**SAOUHSC_01802 – Citrate synthase (unknown stereospecificity), Staphylococcus aureus**

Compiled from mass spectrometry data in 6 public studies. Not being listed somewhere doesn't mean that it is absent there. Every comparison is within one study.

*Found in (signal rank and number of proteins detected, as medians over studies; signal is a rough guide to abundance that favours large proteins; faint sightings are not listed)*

- cultured cells	no. 660 of 1400 (5 studies, 260 to 940)

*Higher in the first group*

- monensin-resistant mutant 1 vs susceptible parent strain, in Staphylococcus aureus USA300 JE2 strains grown in Mueller-Hinton broth: 2.2× (n=2)
- monensin-resistant mutant 2 vs susceptible parent strain, in Staphylococcus aureus USA300 JE2 strains grown in Mueller-Hinton broth: 2× (n=2)
- monensin-resistant mutant 3 vs susceptible parent strain, in Staphylococcus aureus USA300 JE2 strains grown in Mueller-Hinton broth: 1.5× (n=2)
- monensin-resistant mutant 4 vs susceptible parent strain, in Staphylococcus aureus USA300 JE2 strains grown in Mueller-Hinton broth: 1.7× (n=2)

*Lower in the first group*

- TiO2 nanotube surface vs plain 3D-printed titanium surface, in Staphylococcus aureus NCTC 8325 bacteria adhered to 3D-printed Ti-6Al-4V ELI surfaces for 8 h: 2.2× (n=3)